## Stonin-1 (ALF), Homo sapiens

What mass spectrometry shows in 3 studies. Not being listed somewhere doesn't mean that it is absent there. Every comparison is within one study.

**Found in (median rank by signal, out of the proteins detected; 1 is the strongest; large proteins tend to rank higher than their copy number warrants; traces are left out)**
* kidney tubular epithelial cells	no. 4000 of 9200 (1 study)
* ARPE-19 cells	no. 4000 of 8300 (1 study)

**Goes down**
* day 4 of differentiation vs day 0 iPSCs — human Ff-I01 iPSCs differentiated into hepatocyte-like cells in 2D culture — 1.8x (n=2)
* day 7 of differentiation vs day 0 iPSCs — human Ff-I01 iPSCs differentiated into hepatocyte-like cells in 2D culture — 2x (n=3)
* day 9 of differentiation vs day 0 iPSCs — human Ff-I01 iPSCs differentiated into hepatocyte-like cells in 2D culture — 2.2x (n=3)
* day 11 of differentiation vs day 0 iPSCs — human Ff-I01 iPSCs differentiated into hepatocyte-like cells in 2D culture — 1.7x (n=3); this study has 3 more such comparisons